== Dehydrogenase-like protein (Os02g0556100) in Oryza sativa [B9F0J7] ==

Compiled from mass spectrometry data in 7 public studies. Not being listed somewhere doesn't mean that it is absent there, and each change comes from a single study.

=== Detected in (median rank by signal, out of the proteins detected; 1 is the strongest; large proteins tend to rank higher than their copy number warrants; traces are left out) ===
- seedling — no. 1000 of 4200 (1 study)
- cultured cells — no. 720 of 1900 (1 study)
- shoot (Oryza sativa with Rhizoctonia solani) — no. 1400 of 4300 (1 study)
- leaf — no. 2100 of 7700 (4 studies, 1600 to 3400)
- shoot — no. 1600 of 4300 (1 study)
- seed — no. 2400 of 6000 (1 study)

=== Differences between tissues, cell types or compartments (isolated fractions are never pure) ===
- Oryza sativa; seed vs leaf: 1.8-fold lower (n=3)